## SCO2520, Membrane protein in Streptomyces coelicolor

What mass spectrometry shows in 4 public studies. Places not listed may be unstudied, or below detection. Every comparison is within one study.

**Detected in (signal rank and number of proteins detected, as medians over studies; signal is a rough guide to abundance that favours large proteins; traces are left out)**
- cultured cells: rank 860 of 2000 (3 studies, 270 to 930)

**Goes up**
- 65 h vs 33 h after inoculation (after vs before phosphate depletion) [mycelium of Streptomyces coelicolor M1152 from batch fermentations]: 2.4x (n=3)

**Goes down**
- strain 2H1A vs wild type [Streptomyces coelicolor colonies grown on SFM agar]: 2x (n=3)
- strain 2H1I vs wild type [Streptomyces coelicolor colonies grown on SFM agar]: 3.9x (n=3)
- strain 9H1A vs wild type [Streptomyces coelicolor colonies grown on SFM agar]: 4.7x (n=3)